DYNLL2, Dynein light chain, Gallus gallus

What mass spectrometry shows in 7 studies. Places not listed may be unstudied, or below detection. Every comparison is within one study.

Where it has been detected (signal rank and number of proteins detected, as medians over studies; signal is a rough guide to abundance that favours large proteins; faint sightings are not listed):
* breast muscle  #180 of 1300 (1 study)
* brain  #480 of 6300 (1 study)
* midbrain  #1600 of 5800 (1 study)
* embryonic fibroblasts  #1400 of 2300 (1 study)
* DT40 cells  #2100 of 5100 (2 studies, 760 to 3400)
* chondrogenic micromass culture  #3800 of 5900 (1 study)

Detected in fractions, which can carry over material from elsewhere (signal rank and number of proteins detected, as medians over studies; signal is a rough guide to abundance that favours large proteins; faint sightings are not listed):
* DT40 cells, chromatin  #1700 of 5700 (1 study)